LIPT2 – Octanoyl-[acyl-carrier-protein]:protein N-octanoyltransferase LIPT2, mitochondrial in Homo sapiens [A6NK58]

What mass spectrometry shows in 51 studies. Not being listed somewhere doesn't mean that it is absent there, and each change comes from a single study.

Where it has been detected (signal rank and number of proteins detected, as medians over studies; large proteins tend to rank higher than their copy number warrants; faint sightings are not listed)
  sperm; rank 1200 of 4000 (5 studies, 930 to 2400)
  ovarian tumor; rank 2600 of 8900 (1 study)
  2-cell embryo; rank 2300 of 6100 (1 study)
  germinal vesicle oocytes; rank 3000 of 6000 (1 study)
  jejunal enterocytes; rank 3000 of 6200 (1 study)
  skin tumor; rank 3200 of 6500 (1 study)
  blastocyst; rank 3400 of 5800 (1 study)
  iPSC-derived macrophages; rank 4200 of 9100 (1 study)
  jejunal enteroids; rank 3700 of 6700 (1 study)
  iPSC-derived cardiomyocytes; rank 4700 of 11000 (1 study)
  microglia; rank 4000 of 7200 (1 study)
  LNCaP cells; rank 3900 of 6300 (1 study)
  EBC-1 cells; rank 4200 of 7100 (1 study)
  Jurkat cells; rank 4400 of 7500 (1 study)
  HEK293T cells; rank 4700 of 8100 (5 studies, 4000 to 6900)
  AML cells; rank 4400 of 6600 (1 study)
  Caco-2 cells; rank 4700 of 7400 (1 study)
  Caco-2 cells (Homo sapiens with Severe acute respiratory syndrome coronavirus 2); rank 4800 of 7400 (1 study)
  HEK293 cells; rank 5400 of 8300 (2 studies, 4700 to 6000)
  293T cells; rank 5100 of 7600 (1 study)
  Calu-3 cells; rank 5000 of 7400 (1 study)
  Huh7 cells; rank 5100 of 7600 (1 study)
  293T cells (Homo sapiens with Severe acute respiratory syndrome coronavirus 2); rank 5100 of 7600 (1 study)
  Huh7 cells (Homo sapiens with Severe acute respiratory syndrome coronavirus 2); rank 5200 of 7600 (1 study)
  Calu-3 cells (Homo sapiens with Severe acute respiratory syndrome coronavirus 2); rank 5200 of 7400 (1 study)
  HEK293 Flp-In cells; rank 5500 of 8400 (1 study)
  Flp-In T-REx 293 cells; rank 5600 of 8300 (1 study)
  mobilized peripheral blood CD34+ cells; rank 5600 of 8300 (1 study)
  A549 cells; rank 5500 of 7900 (1 study)
  MCF7 cells; rank 5900 of 8900 (1 study)
  T-REx-293 cells; rank 6000 of 8900 (1 study)

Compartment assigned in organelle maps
  nucleus (UniProt gives mitochondrion); NCI-H1568 cells, NCI-H727 cells
  mitochondrion; HEK293 cells

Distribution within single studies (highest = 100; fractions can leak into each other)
  bone cancer cell lines 100, prostate cancer cell lines 87, biliary tract cancer cell lines 73, soft tissue cancer cell lines 69, down to autonomic ganglia cancer cell lines 27
  SUM185PE cells 100, MDA-MB-468 cells 82, MDA-MB-453 cells 69, HCC2157 cells 62, down to BT-549 cells 50
  NALM-16 cells 100, MOLT-13 cells 98, COG-LL-355h cells 97, MHH-CALL-4 cells 93, down to TALL-104 cells 34

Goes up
  adrenocortical tumour vs normal adrenal tissue, in adrenal gland tissue from children: 1.7× (n=32)
  embryoid body differentiation vs undifferentiated stem cells, in embryoid bodies differentiated from human H9 embryonic stem cells vs human H9 embryonic stem cells: 1.4× (n=3)
  embryoid body differentiation vs undifferentiated stem cells, in embryoid bodies differentiated from human HS980 embryonic stem cells vs human HS980 embryonic stem cells: 1.4× (n=3)
  doxycycline-induced SPG7 E409Q vs uninduced (DMSO), in human HEK cells with inducible His-tagged SPG7: 1.6× (n=5)
  induced hepatocytes vs iPSCs, both control, in induced hepatocytes differentiated from human iPSCs in culture vs human induced pluripotent stem cells: quantified only in iHep control (n=5)
  day 17 of differentiation vs day 0, in human induced pluripotent stem cells differentiated into keratinocytes in culture: 2.5× (n=5)
  day 3 of neuronal differentiation vs undifferentiated iPSCs, in human KOLF2.1J iPSCs differentiated into neurons in culture: 1.7× (n=5)
  day 7 of neuronal differentiation vs undifferentiated iPSCs, in human KOLF2.1J iPSCs differentiated into neurons in culture: 2.3× (n=5)
  day 10 of neuronal differentiation vs undifferentiated iPSCs, in human KOLF2.1J iPSCs differentiated into neurons in culture: 2.2× (n=5)
  day 14 of neuronal differentiation vs undifferentiated iPSCs, in human KOLF2.1J iPSCs differentiated into neurons in culture: 3.2× (n=5); this study has 2 more such comparisons
  day 13 of differentiation vs day 0 iPSCs, in human Ff-I01 iPSCs differentiated into hepatocyte-like cells in 2D culture: 1.8× (n=3)
  day 17 of differentiation vs day 0 iPSCs, in human Ff-I01 iPSCs differentiated into hepatocyte-like cells in 2D culture: 3.7× (n=2)
  day 21 of differentiation vs day 0 iPSCs, in human Ff-I01 iPSCs differentiated into hepatocyte-like cells in 2D culture: 2.4× (n=3)
  STARD7 shRNA knockdown vs control shRNA, in human MCF7 breast cancer cells: 2.5× (n=3)
  E14 (1 µM, 18 h) vs DMSO, in human MM.1S multiple myeloma cells: 2× (n=4)
  500 nM brequinar (7 days) vs DMSO, in human PaTu-8902 pancreatic cancer cells: 1.3× (n=3)
  5 uM brequinar (7 days) vs DMSO, in human PaTu-8902 pancreatic cancer cells: 1.5× (n=3)
  10 µM TCBPA vs DMSO (8 days), in in vitro differentiated human SGBS adipocytes: 1.5× (n=4)
  differentiation for 10 days vs undifferentiated, wild type, in human SH-SY5Y neuroblastoma cells: 2.7× (n=3)

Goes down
  MLN4924 (2 µM, 24 h) vs DMSO, in human HEK293T cells: 1.7× (n=3)
  passage 0 vs day 17 of differentiation, in human induced pluripotent stem cells differentiated into keratinocytes in culture: 2.3× (n=5)
  1 nM R1881 for 28 h vs DMSO, in human VCaP prostate cancer cells after 2 days in hormone-deprived medium: 1.8× (n=3)

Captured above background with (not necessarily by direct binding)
  NDUFAB1-FLAG pull-down vs wild-type control pull-down, in anti-FLAG pull-downs from human HEK293T cells: quantified only in NDUFAB1-FLAG (n=3)

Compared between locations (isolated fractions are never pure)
  membrane/organelle fraction vs cytosol, resting cells, in Homo sapiens CD4+ T cells: 3.4× higher (n=3)
  FOXJ1-positive vs FOXJ1-negative epithelium, in laser-microdissected epithelial cells from human fallopian tube lesions and high-grade serous carcinoma: 1.6× higher (n=25)